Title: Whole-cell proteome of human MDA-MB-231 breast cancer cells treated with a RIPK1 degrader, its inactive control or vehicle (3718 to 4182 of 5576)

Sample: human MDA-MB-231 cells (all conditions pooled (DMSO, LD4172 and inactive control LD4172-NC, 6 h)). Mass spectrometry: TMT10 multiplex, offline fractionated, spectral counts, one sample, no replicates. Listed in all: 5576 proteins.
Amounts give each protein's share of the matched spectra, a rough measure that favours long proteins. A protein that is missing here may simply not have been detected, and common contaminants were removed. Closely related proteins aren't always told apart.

Rank,Gene name,Protein,Abundance (ppm)
3718,MPI,Mannose-6-phosphate isomerase,73
3719,PVR,Poliovirus receptor,73
3720,COX7A2,"Cytochrome c oxidase subunit 7A2, mitochondrial",73
3721,PDCD6,Programmed cell death protein 6,73
3722,TDP1,Tyrosyl-DNA phosphodiesterase 1,73
3723,MRPL16,Large ribosomal subunit protein uL16m,73
3724,NSMCE4A,Non-structural maintenance of chromosomes element 4 homolog A,73
3725,MRPL39,Large ribosomal subunit protein mL39,73
3726,CHMP5,Charged multivesicular body protein 5,73
3727,HACD3,Very-long-chain (3R)-3-hydroxyacyl-CoA dehydratase 3,73
3728,ATP5IF1,"ATPase inhibitor, mitochondrial",73
3729,VPS28,Vacuolar protein sorting-associated protein 28 homolog,73
3730,PYCARD,Apoptosis-associated speck-like protein containing a CARD,73
3731,AK6,Adenylate kinase isoenzyme 6,73
3732,TRAPPC1,Trafficking protein particle complex subunit 1,73
3733,MRPS18B,Small ribosomal subunit protein mS40,73
3734,TUBA1C,Tubulin alpha-1C chain,73
3735,ACTBL2,Beta-actin-like protein 2,73
3736,POM121C/POM121,Nuclear envelope pore membrane protein POM 121C,73
3737,RANBP1,Ran-specific GTPase-activating protein,73
3738,SRP14,Signal recognition particle 14 kDa protein,73
3739,POLR2C,DNA-directed RNA polymerase II subunit RPB3,73
3740,CWC25,Pre-mRNA-splicing factor CWC25 homolog,73
3741,STAU2,Double-stranded RNA-binding protein Staufen homolog 2,73
3742,IMP3,U3 small nucleolar ribonucleoprotein protein IMP3,73
3743,PARVA,Alpha-parvin,73
3744,MRPS18A,Large ribosomal subunit protein mL66,73
3745,ANO10,Anoctamin-10,73
3746,BSDC1,BSD domain-containing protein 1,73
3747,PAK1IP1,p21-activated protein kinase-interacting protein 1,73
3748,GTSE1,G2 and S phase-expressed protein 1,73
3749,NID1,Nidogen-1,73
3750,GGA3,ADP-ribosylation factor-binding protein GGA3,73
3751,NUDT4,Diphosphoinositol polyphosphate phosphohydrolase 2,73
3752,MRPL15,Large ribosomal subunit protein uL15m,73
3753,NDUFAF4,NADH dehydrogenase [ubiquinone] 1 alpha subcomplex assembly factor 4,73
3754,GRHPR,Glyoxylate reductase/hydroxypyruvate reductase,73
3755,PEF1,Peflin,73
3756,CHORDC1,Cysteine and histidine-rich domain-containing protein 1,73
3757,KCNQ5,Potassium voltage-gated channel subfamily KQT member 5,73
3758,WDR6,tRNA (34-2'-O)-methyltransferase regulator WDR6,73
3759,MRPL47,Large ribosomal subunit protein uL29m,73
3760,TNRC6C,Trinucleotide repeat-containing gene 6C protein,73
3761,QTRT1,Queuine tRNA-ribosyltransferase catalytic subunit 1,73
3762,CHMP4A,Charged multivesicular body protein 4a,73
3763,CCDC90B,"Coiled-coil domain-containing protein 90B, mitochondrial",73
3764,NAA50,N-alpha-acetyltransferase 50,73
3765,MIS12,Protein MIS12 homolog,73
3766,MAGT1,Dolichyl-diphosphooligosaccharide--protein glycosyltransferase subunit MAGT1,73
3767,LMAN2L,VIP36-like protein,73
3768,PDCL3,Phosducin-like protein 3,73
3769,ILRUN,Protein ILRUN,73
3770,CAAP1,Caspase activity and apoptosis inhibitor 1,73
3771,NOL11,Nucleolar protein 11,73
3772,FKRP,Ribitol 5-phosphate transferase FKRP,73
3773,WDR41,WD repeat-containing protein 41,73
3774,MYG1,MYG1 exonuclease,73
3775,PLEKHA1,Pleckstrin homology domain-containing family A member 1,73
3776,SHPK,Sedoheptulokinase,73
3777,BAIAP2L1,BAR/IMD domain-containing adapter protein 2-like 1,73
3778,TRMT112,Multifunctional methyltransferase subunit TRM112-like protein,73
3779,WASH3P/WASH2P,Putative WAS protein family homolog 3,73
3780,STX6,Syntaxin-6,73
3781,SYNGR2,Synaptogyrin-2,73
3782,PRPSAP2,Phosphoribosyl pyrophosphate synthase-associated protein 2,73
3783,PQBP1,Polyglutamine-binding protein 1,73
3784,TBL1X,F-box-like/WD repeat-containing protein TBL1X,73
3785,ATP6V1G1,V-type proton ATPase subunit G 1,73
3786,PSMD10,26S proteasome non-ATPase regulatory subunit 10,73
3787,SEC14L2,SEC14-like protein 2,73
3788,SNAPIN,SNARE-associated protein Snapin,73
3789,PTTG1,Securin,73
3790,PEX11B,Peroxisomal membrane protein 11B,73
3791,MT2A,Metallothionein-2,73
3792,RPS17,Small ribosomal subunit protein eS17,73
3793,CD63,CD63 antigen,73
3794,HMOX1,Heme oxygenase 1,73
3795,POLR1G,DNA-directed RNA polymerase I subunit RPA34,73
3796,MBD2,Methyl-CpG-binding domain protein 2,73
3797,MAN1B1,"Endoplasmic reticulum mannosyl-oligosaccharide 1,2-alpha-mannosidase",73
3798,TMEM9,Proton-transporting V-type ATPase complex assembly regulator TMEM9,73
3799,PPIE,Peptidyl-prolyl cis-trans isomerase E,73
3800,SATB2,DNA-binding protein SATB2,73
3801,CHMP2B,Charged multivesicular body protein 2b,73
3802,CHMP3,Charged multivesicular body protein 3,73
3803,TSSC4,U5 small nuclear ribonucleoprotein TSSC4,73
3804,F11R,Junctional adhesion molecule A,73
3805,SLC30A1,Proton-coupled zinc antiporter SLC30A1,73
3806,DDX49,Probable ATP-dependent RNA helicase DDX49,73
3807,HSPA2,Heat shock-related 70 kDa protein 2,73
3808,GNB1,Guanine nucleotide-binding protein G(I)/G(S)/G(T) subunit beta-1,73
3809,SNRPB2,U2 small nuclear ribonucleoprotein B'',73
3810,ENO2,Gamma-enolase,73
3811,GNA13,Guanine nucleotide-binding protein subunit alpha-13,73
3812,TSC22D1,TSC22 domain family protein 1,73
3813,WNK3,Serine/threonine-protein kinase WNK3,73
3814,SCRN3,Secernin-3,73
3815,ARMH3,Armadillo-like helical domain-containing protein 3,73
3816,C1QBP,"Complement component 1 Q subcomponent-binding protein, mitochondrial",73
3817,FIGNL1,Fidgetin-like protein 1,73
3818,GTPBP1,GTP-binding protein 1,73
3819,CCDC85C,Coiled-coil domain-containing protein 85C,73
3820,PGP,Glycerol-3-phosphate phosphatase,73
3821,ILVBL,2-hydroxyacyl-CoA lyase 2,73
3822,BLTP3B,Bridge-like lipid transfer protein family member 3B,73
3823,IFT56,Intraflagellar transport protein 56,73
3824,DIP2C,Disco-interacting protein 2 homolog C,73
3825,MAGI1,"Membrane-associated guanylate kinase, WW and PDZ domain-containing protein 1",73
3826,DOCK11,Dedicator of cytokinesis protein 11,73
3827,WWP2,NEDD4-like E3 ubiquitin-protein ligase WWP2,73
3828,DIP2A,Disco-interacting protein 2 homolog A,73
3829,PTPRS,Receptor-type tyrosine-protein phosphatase S,73
3830,MST1R,Macrophage-stimulating protein receptor,73
3831,KPNA1,Importin subunit alpha-5,73
3832,SHMT1,"Serine hydroxymethyltransferase, cytosolic",73
3833,CCND3,G1/S-specific cyclin-D3,73
3834,PTPRM,Receptor-type tyrosine-protein phosphatase mu,73
3835,EPB41,Protein 4.1,73
3836,DFFA,DNA fragmentation factor subunit alpha,73
3837,MAP2K7,Dual specificity mitogen-activated protein kinase kinase 7,73
3838,ABL2,Tyrosine-protein kinase ABL2,73
3839,RP2,Protein XRP2,73
3840,WDR59,GATOR2 complex protein WDR59,73
3841,DARS2,"Aspartate--tRNA ligase, mitochondrial",73
3842,MBLAC2,Acyl-coenzyme A thioesterase MBLAC2,73
3843,HAUS3,HAUS augmin-like complex subunit 3,73
3844,HLA-DRB1,"HLA class II histocompatibility antigen, DRB1 beta chain",73
3845,ADGRL2,Adhesion G protein-coupled receptor L2,73
3846,ATG7,Ubiquitin-like modifier-activating enzyme ATG7,73
3847,GATB,"Glutamyl-tRNA(Gln) amidotransferase subunit B, mitochondrial",73
3848,GGCT,Gamma-glutamylcyclotransferase,73
3849,UNC13B,Protein unc-13 homolog B,73
3850,FAM20B,Glycosaminoglycan xylosylkinase,73
3851,GMDS,"GDP-mannose 4,6 dehydratase",73
3852,CDC40,Pre-mRNA-processing factor 17,73
3853,NUAK1,NUAK family SNF1-like kinase 1,73
3854,PEX1,Peroxisomal ATPase PEX1,73
3855,ATP8B1,Phospholipid-transporting ATPase IC,73
3856,DAPK3,Death-associated protein kinase 3,73
3857,CLGN,Calmegin,73
3858,RAF1,RAF proto-oncogene serine/threonine-protein kinase,73
3859,ABCC3,ATP-binding cassette sub-family C member 3,73
3860,IKBKE,Inhibitor of nuclear factor kappa-B kinase subunit epsilon,73
3861,MRPS35,Small ribosomal subunit protein mS35,73
3862,EFEMP1,EGF-containing fibulin-like extracellular matrix protein 1,73
3863,ARHGEF5,Rho guanine nucleotide exchange factor 5,73
3864,MVK,Mevalonate kinase,73
3865,CENPC,Centromere protein C,73
3866,AKAP12,A-kinase anchor protein 12,73
3867,RASSF7,Ras association domain-containing protein 7,73
3868,ROR1,Inactive tyrosine-protein kinase transmembrane receptor ROR1,73
3869,HSF1,Heat shock factor protein 1,73
3870,LSM6,U6 snRNA-associated Sm-like protein LSm6,73
3871,CHD3,Chromodomain-helicase-DNA-binding protein 3,73
3872,OXCT1,"Succinyl-CoA:3-ketoacid coenzyme A transferase 1, mitochondrial",73
3873,PRKAG1,5'-AMP-activated protein kinase subunit gamma-1,73
3874,CACNA2D1,Voltage-dependent calcium channel subunit alpha-2/delta-1,73
3875,CLCN3,H(+)/Cl(-) exchange transporter 3,73
3876,ALDH5A1,"Succinate-semialdehyde dehydrogenase, mitochondrial",73
3877,PDLIM4,PDZ and LIM domain protein 4,73
3878,COMP,Cartilage oligomeric matrix protein,73
3879,CDC34,Ubiquitin-conjugating enzyme E2 R1,73
3880,MAP3K1,Mitogen-activated protein kinase kinase kinase 1,73
3881,PKD2,Polycystin-2,73
3882,RAB31,Ras-related protein Rab-31,73
3883,RAPGEF1,Rap guanine nucleotide exchange factor 1,73
3884,RRAS2,Ras-related protein R-Ras2,73
3885,HLA-E,"HLA class I histocompatibility antigen, alpha chain E",73
3886,NBEA,Neurobeachin,73
3887,ARFGEF3,Brefeldin A-inhibited guanine nucleotide-exchange protein 3,73
3888,RABGAP1L,Rab GTPase-activating protein 1-like,73
3889,DNAJC21,DnaJ homolog subfamily C member 21,73
3890,PDCD4,Programmed cell death protein 4,73
3891,RABL6,Rab-like protein 6,73
3892,EDRF1,Erythroid differentiation-related factor 1,73
3893,CTU2,Cytoplasmic tRNA 2-thiolation protein 2,73
3894,MED22,Mediator of RNA polymerase II transcription subunit 22,73
3895,RASA2,Ras GTPase-activating protein 2,73
3896,STK38,Serine/threonine-protein kinase 38,73
3897,POLD3,DNA polymerase delta subunit 3,73
3898,ESPL1,Separin,73
3899,NBR1,Next to BRCA1 gene 1 protein,73
3900,EFR3A,Protein EFR3 homolog A,73
3901,FHIP1A,FHF complex subunit HOOK-interacting protein 1A,73
3902,CCDC137,Coiled-coil domain-containing protein 137,73
3903,SAMD1,Sterile alpha motif domain-containing protein 1,73
3904,CARD19,Caspase recruitment domain-containing protein 19,73
3905,PAAF1,Proteasomal ATPase-associated factor 1,73
3906,MYD88,Myeloid differentiation primary response protein MyD88,73
3907,RPS6KC1,Ribosomal protein S6 kinase delta-1,73
3908,METTL26,Methyltransferase-like 26,73
3909,SNX18,Sorting nexin-18,73
3910,LENG8,Leukocyte receptor cluster member 8,73
3911,RPRD1A,Regulation of nuclear pre-mRNA domain-containing protein 1A,73
3912,MBOAT7,Membrane-bound acylglycerophosphatidylinositol O-acyltransferase MBOAT7,73
3913,LCOR,Ligand-dependent corepressor,73
3914,SYAP1,Synapse-associated protein 1,73
3915,DHTKD1,2-oxoadipate dehydrogenase complex component E1,73
3916,CDCA7L,Cell division cycle-associated 7-like protein,73
3917,ADAT3,Probable inactive tRNA-specific adenosine deaminase-like protein 3,73
3918,ELP4,Elongator complex protein 4,73
3919,TRIM44,Tripartite motif-containing protein 44,73
3920,ESS2,Splicing factor ESS-2 homolog,73
3921,NMD3,60S ribosomal export protein NMD3,73
3922,TTC28,Tetratricopeptide repeat protein 28,73
3923,TUBGCP2,Gamma-tubulin complex component 2,73
3924,AARSD1,Alanyl-tRNA editing protein Aarsd1,73
3925,POLR3C,DNA-directed RNA polymerase III subunit RPC3,73
3926,CARD10,Caspase recruitment domain-containing protein 10,73
3927,SH2D4A,SH2 domain-containing protein 4A,73
3928,KCTD10,BTB/POZ domain-containing adapter for CUL3-mediated RhoA degradation protein 3,73
3929,WDR13,WD repeat-containing protein 13,73
3930,SIL1,Nucleotide exchange factor SIL1,73
3931,DNTTIP1,Deoxynucleotidyltransferase terminal-interacting protein 1,73
3932,NT5C3A,Cytosolic 5'-nucleotidase 3A,73
3933,INTS2,Integrator complex subunit 2,73
3934,ZYG11B,Protein zyg-11 homolog B,73
3935,UPF3B,Regulator of nonsense transcripts 3B,73
3936,ABCA2,ATP-binding cassette sub-family A member 2,73
3937,NLN,"Neurolysin, mitochondrial",73
3938,NIFK,MKI67 FHA domain-interacting nucleolar phosphoprotein,73
3939,MRPL1,Large ribosomal subunit protein uL1m,73
3940,FANCD2,Fanconi anemia group D2 protein,73
3941,TBC1D10A,TBC1 domain family member 10A,73
3942,BRIP1,Fanconi anemia group J protein,73
3943,GTPBP2,GTP-binding protein 2,73
3944,RFT1,Man(5)GlcNAc(2)-PP-dolichol translocation protein RFT1,73
3945,HPS3,BLOC-2 complex member HPS3,73
3946,CSPG4,Chondroitin sulfate proteoglycan 4,73
3947,KANSL1,KAT8 regulatory NSL complex subunit 1,73
3948,HPS6,BLOC-2 complex member HPS6,73
3949,CIR1,Corepressor interacting with RBPJ 1,73
3950,NIT1,Deaminated glutathione amidase,73
3951,CHD1L,Chromodomain-helicase-DNA-binding protein 1-like,73
3952,DCXR,L-xylulose reductase,73
3953,TTC21B,Tetratricopeptide repeat protein 21B,73
3954,DGLUCY,"D-glutamate cyclase, mitochondrial",73
3955,ATG9A,Autophagy-related protein 9A,73
3956,CHMP1B,Charged multivesicular body protein 1b,73
3957,TCEAL3,Transcription elongation factor A protein-like 3,73
3958,EPM2AIP1,EPM2A-interacting protein 1,73
3959,GET4,Golgi to ER traffic protein 4 homolog,73
3960,MCM10,Protein MCM10 homolog,73
3961,INTS8,Integrator complex subunit 8,73
3962,FGD6,"FYVE, RhoGEF and PH domain-containing protein 6",73
3963,DENND5B,DENN domain-containing protein 5B,73
3964,FAM83H,Protein FAM83H,73
3965,ZNF574,Zinc finger protein 574,73
3966,NAV3,Neuron navigator 3,73
3967,TEX2,Testis-expressed protein 2,73
3968,PHF6,PHD finger protein 6,73
3969,GPALPP1,GPALPP motifs-containing protein 1,73
3970,RREB1,Ras-responsive element-binding protein 1,73
3971,CENPI,Centromere protein I,73
3972,BAP1,Ubiquitin carboxyl-terminal hydrolase BAP1,73
3973,CASKIN2,Caskin-2,73
3974,ARAP3,"Arf-GAP with Rho-GAP domain, ANK repeat and PH domain-containing protein 3",73
3975,SPRYD4,SPRY domain-containing protein 4,73
3976,DYNC2I1,Cytoplasmic dynein 2 intermediate chain 1,73
3977,BRK1,Protein BRICK1,73
3978,DIS3L,DIS3-like exonuclease 1,73
3979,BAHD1,Bromo adjacent homology domain-containing 1 protein,73
3980,NCOA7,Nuclear receptor coactivator 7,73
3981,RBM15B,Putative RNA-binding protein 15B,73
3982,TSEN2,tRNA-splicing endonuclease subunit Sen2,73
3983,HSD17B11,Estradiol 17-beta-dehydrogenase 11,73
3984,GPATCH11,G patch domain-containing protein 11,73
3985,ZGPAT,Zinc finger CCCH-type with G patch domain-containing protein,73
3986,STK11IP,Serine/threonine-protein kinase 11-interacting protein,73
3987,ALDH3B1,Aldehyde dehydrogenase family 3 member B1,73
3988,PAN3,PAN2-PAN3 deadenylation complex subunit PAN3,73
3989,PRKCI,Protein kinase C iota type,73
3990,CNOT4,CCR4-NOT transcription complex subunit 4,73
3991,KATNA1,Katanin p60 ATPase-containing subunit A1,73
3992,ERN1,Serine/threonine-protein kinase/endoribonuclease IRE1,73
3993,HAUS5,HAUS augmin-like complex subunit 5,73
3994,RHOBTB3,Rho-related BTB domain-containing protein 3,73
3995,MPZL1,Myelin protein zero-like protein 1,73
3996,LYPLA2,Acyl-protein thioesterase 2,73
3997,ARIH2,E3 ubiquitin-protein ligase ARIH2,73
3998,MOCS3,Adenylyltransferase and sulfurtransferase MOCS3,73
3999,RIGI,Antiviral innate immune response receptor RIG-I,73
4000,ATP9B,Probable phospholipid-transporting ATPase IIB,73
4001,RECK,Reversion-inducing cysteine-rich protein with Kazal motifs,73
4002,EIF2D,Eukaryotic translation initiation factor 2D,73
4003,BCL10,B-cell lymphoma/leukemia 10,73
4004,HMBS,Porphobilinogen deaminase,73
4005,NFIC,Nuclear factor 1 C-type,73
4006,CSF1,Macrophage colony-stimulating factor 1,73
4007,Mgu,Uroporphyrinogen-III synthase,73
4008,ACP2,Lysosomal acid phosphatase,73
4009,DNAJA2,DnaJ homolog subfamily A member 2,73
4010,GTPBP6,Putative GTP-binding protein 6,73
4011,RAB4A,Ras-related protein Rab-4A,73
4012,CDC7,Cell division cycle 7-related protein kinase,73
4013,PITPNA,Phosphatidylinositol transfer protein alpha isoform,73
4014,AMPD3,AMP deaminase 3,73
4015,ITSN1,Intersectin-1,73
4016,RAB12,Ras-related protein Rab-12,73
4017,P3H2,Prolyl 3-hydroxylase 2,73
4018,FAM98A,Protein FAM98A,73
4019,CPNE2,Copine-2,73
4020,HEXIM2,Protein HEXIM2,73
4021,PPP6C,Serine/threonine-protein phosphatase 6 catalytic subunit,73
4022,HTRA2,"Serine protease HTRA2, mitochondrial",73
4023,PLPP3,Phospholipid phosphatase 3,73
4024,C2CD2L,Phospholipid transfer protein C2CD2L,73
4025,GOSR2,Golgi SNAP receptor complex member 2,73
4026,STX7,Syntaxin-7,73
4027,ABCC5,ATP-binding cassette sub-family C member 5,73
4028,POLR2D,DNA-directed RNA polymerase II subunit RPB4,73
4029,MAFG,Transcription factor MafG,73
4030,PJA2,E3 ubiquitin-protein ligase Praja-2,73
4031,GYS1,"Glycogen [starch] synthase, muscle",73
4032,COX6B1,Cytochrome c oxidase subunit 6B1,73
4033,IFNGR1,Interferon gamma receptor 1,73
4034,PPP4C,Serine/threonine-protein phosphatase 4 catalytic subunit,73
4035,TNFSF10,Tumor necrosis factor ligand superfamily member 10,73
4036,SGSH,N-sulphoglucosamine sulphohydrolase,73
4037,HCCS,Holocytochrome c-type synthase,73
4038,BLM,RecQ-like DNA helicase BLM,73
4039,NDUFV3,"NADH dehydrogenase [ubiquinone] flavoprotein 3, mitochondrial",73
4040,AP1S2,AP-1 complex subunit sigma-2,73
4041,CFAP298,Cilia- and flagella-associated protein 298,73
4042,EEFSEC,Selenocysteine-specific elongation factor,73
4043,NPC2,NPC intracellular cholesterol transporter 2,73
4044,UCHL3,Ubiquitin carboxyl-terminal hydrolase isozyme L3,73
4045,CCZ1B,Vacuolar fusion protein CCZ1 homolog B,73
4046,DAB2,Disabled homolog 2,73
4047,MPP1,55 kDa erythrocyte membrane protein,73
4048,CDC42EP1,Cdc42 effector protein 1,73
4049,RUNX1,Runt-related transcription factor 1,73
4050,BDH1,"D-beta-hydroxybutyrate dehydrogenase, mitochondrial",73
4051,REL,Proto-oncogene c-Rel,73
4052,SRSF11,Serine/arginine-rich splicing factor 11,73
4053,CTCF,Transcriptional repressor CTCF,73
4054,CAMLG,Guided entry of tail-anchored proteins factor CAMLG,73
4055,CSNK1D,Casein kinase I isoform delta,73
4056,IREB2,Iron-responsive element-binding protein 2,73
4057,PHKG2,"Phosphorylase b kinase gamma catalytic chain, liver/testis isoform",73
4058,PTPRA,Receptor-type tyrosine-protein phosphatase alpha,73
4059,XRCC1,DNA repair protein XRCC1,73
4060,CSRP1,Cysteine and glycine-rich protein 1,73
4061,IGFBP4,Insulin-like growth factor-binding protein 4,73
4062,MCC,Colorectal mutant cancer protein,73
4063,PTPN3,Tyrosine-protein phosphatase non-receptor type 3,73
4064,PTPN6,Tyrosine-protein phosphatase non-receptor type 6,73
4065,MPG,DNA-3-methyladenine glycosylase,73
4066,CMPK1,UMP-CMP kinase,73
4067,PEBP1,Phosphatidylethanolamine-binding protein 1,73
4068,HMGCL,"Hydroxymethylglutaryl-CoA lyase, mitochondrial",73
4069,ARL3,ADP-ribosylation factor-like protein 3,73
4070,MAP2K2,Dual specificity mitogen-activated protein kinase kinase 2,73
4071,STAT5A/STAT5B,Signal transducer and activator of transcription 5A,73
4072,CRKL,Crk-like protein,73
4073,RPL21,Large ribosomal subunit protein eL21,73
4074,CAPZA2,F-actin-capping protein subunit alpha-2,73
4075,MBD3,Methyl-CpG-binding domain protein 3,73
4076,MAPK13,Mitogen-activated protein kinase 13,73
4077,QPCTL,Glutaminyl-peptide cyclotransferase-like protein,73
4078,TOP3B,DNA topoisomerase 3-beta-1,73
4079,TDP2,Tyrosyl-DNA phosphodiesterase 2,73
4080,RPF2,Ribosome production factor 2 homolog,73
4081,RMND5A,E3 ubiquitin-protein transferase RMND5A,73
4082,CNOT10,CCR4-NOT transcription complex subunit 10,73
4083,RMI1,RecQ-mediated genome instability protein 1,73
4084,METTL14,N(6)-adenosine-methyltransferase non-catalytic subunit METTL14,73
4085,SYTL2,Synaptotagmin-like protein 2,73
4086,CHMP1A,Charged multivesicular body protein 1a,73
4087,HMG20A,High mobility group protein 20A,73
4088,PNPLA8,Calcium-independent phospholipase A2-gamma,73
4089,CYLD,Ubiquitin carboxyl-terminal hydrolase CYLD,73
4090,POLE3,DNA polymerase epsilon subunit 3,73
4091,AASDHPPT,L-aminoadipate-semialdehyde dehydrogenase-phosphopantetheinyl transferase,73
4092,DDX28,Probable ATP-dependent RNA helicase DDX28,73
4093,NECAP2,Adaptin ear-binding coat-associated protein 2,73
4094,PAG1,Phosphoprotein associated with glycosphingolipid-enriched microdomains 1,73
4095,NRAS,GTPase NRas,73
4096,CD74,HLA class II histocompatibility antigen gamma chain,73
4097,ERBB2,Receptor tyrosine-protein kinase erbB-2,73
4098,CBL,E3 ubiquitin-protein ligase CBL,73
4099,BRCA1,Breast cancer type 1 susceptibility protein,73
4100,ZEB1,Zinc finger E-box-binding homeobox 1,73
4101,TGFBR2,TGF-beta receptor type-2,73
4102,GPX4,Phospholipid hydroperoxide glutathione peroxidase GPX4,73
4103,ATP5F1C,"ATP synthase F(1) complex subunit gamma, mitochondrial",73
4104,CTH,Cystathionine gamma-lyase,73
4105,MORF4L1,Mortality factor 4-like protein 1,73
4106,FDXR,"NADPH:adrenodoxin oxidoreductase, mitochondrial",73
4107,PCCA,"Propionyl-CoA carboxylase alpha chain, mitochondrial",73
4108,PTMS,Parathymosin,73
4109,AGA,N(4)-(beta-N-acetylglucosaminyl)-L-asparaginase,73
4110,ATF7,Cyclic AMP-dependent transcription factor ATF-7,73
4111,FOSL2,Fos-related antigen 2,73
4112,BMP1,Bone morphogenetic protein 1,73
4113,RALA,Ras-related protein Ral-A,73
4114,CENPB,Major centromere autoantigen B,73
4115,DUS2,tRNA-dihydrouridine(20) synthase [NAD(P)+]-like,73
4116,CORO1A,Coronin-1A,73
4117,BET1L,BET1-like protein,73
4118,MTMR6,"Phosphatidylinositol-3,5-bisphosphate 3-phosphatase MTMR6",73
4119,LRCH1,Leucine-rich repeat and calponin homology domain-containing protein 1,73
4120,MAP3K2,Mitogen-activated protein kinase kinase kinase 2,73
4121,MED16,Mediator of RNA polymerase II transcription subunit 16,73
4122,YARS2,"Tyrosine--tRNA ligase, mitochondrial",73
4123,TMX2,Thioredoxin-related transmembrane protein 2,73
4124,RBMX2,"RNA-binding motif protein, X-linked 2",73
4125,WDR7,WD repeat-containing protein 7,73
4126,IRS2,Insulin receptor substrate 2,73
4127,OARD1,ADP-ribose glycohydrolase OARD1,73
4128,OAS3,2'-5'-oligoadenylate synthase 3,73
4129,ZHX2,Zinc fingers and homeoboxes protein 2,73
4130,MYH14,Myosin-14,73
4131,TNPO2,Transportin-2,73
4132,CTBP1,C-terminal-binding protein 1,73
4133,LYN,Tyrosine-protein kinase Lyn,73
4134,AKT2,RAC-beta serine/threonine-protein kinase,73
4135,EXOC6,Exocyst complex component 6,73
4136,LUC7L,Putative RNA-binding protein Luc7-like 1,73
4137,STK26,Serine/threonine-protein kinase 26,73
4138,ZBTB1,Zinc finger and BTB domain-containing protein 1,73
4139,YTHDF2,YTH domain-containing family protein 2,73
4140,EXO1,Exonuclease 1,73
4141,FBXO3,F-box only protein 3,73
4142,TNFRSF10D,Tumor necrosis factor receptor superfamily member 10D,73
4143,CFDP1,Craniofacial development protein 1,73
4144,ADD3,Gamma-adducin,73
4145,FRMD4A,FERM domain-containing protein 4A,73
4146,SAP30BP,SAP30-binding protein,73
4147,HACL1,2-hydroxyacyl-CoA lyase 1,73
4148,NAGPA,N-acetylglucosamine-1-phosphodiester alpha-N-acetylglucosaminidase,73
4149,IFT172,Intraflagellar transport protein 172 homolog,73
4150,AMFR,E3 ubiquitin-protein ligase AMFR,73
4151,INTS6,Integrator complex subunit 6,73
4152,PNMA2,Paraneoplastic antigen Ma2,73
4153,TMCC3,Transmembrane and coiled-coil domain protein 3,73
4154,USP22,Ubiquitin carboxyl-terminal hydrolase 22,73
4155,SAMD4A,Protein Smaug homolog 1,73
4156,MRPL3,Large ribosomal subunit protein uL3m,58
4157,ATF6,Cyclic AMP-dependent transcription factor ATF-6 alpha,58
4158,NAGA,Alpha-N-acetylgalactosaminidase,58
4159,FAH,Fumarylacetoacetase,58
4160,ACYP2,Acylphosphatase-2,58
4161,TFPI,Tissue factor pathway inhibitor,58
4162,SAA2,Serum amyloid A-2 protein,58
4163,GSTT2/GSTT2B,Glutathione S-transferase theta-2,58
4164,CLEC3B,Tetranectin,58
4165,CYC1,"Cytochrome c1, heme protein, mitochondrial",58
4166,THBD,Thrombomodulin,58
4167,DHFR,Dihydrofolate reductase,58
4168,JUN,Transcription factor Jun,58
4169,LATS1,Serine/threonine-protein kinase LATS1,58
4170,NUDT3,Diphosphoinositol polyphosphate phosphohydrolase 1,58
4171,TGFB1,Transforming growth factor beta-1 proprotein,58
4172,MDK,Midkine,58
4173,PIP4K2A,Phosphatidylinositol 5-phosphate 4-kinase type-2 alpha,58
4174,CTSS,Cathepsin S,58
4175,LIG4,DNA ligase 4,58
4176,GTF2A2,Transcription initiation factor IIA subunit 2,58
4177,GFER,FAD-linked sulfhydryl oxidase ALR,58
4178,MAX,Protein max,58
4179,BAG4,BAG family molecular chaperone regulator 4,58
4180,VAMP7,Vesicle-associated membrane protein 7,58
4181,PPT1,Palmitoyl-protein thioesterase 1,58
4182,HNMT,Histamine N-methyltransferase,58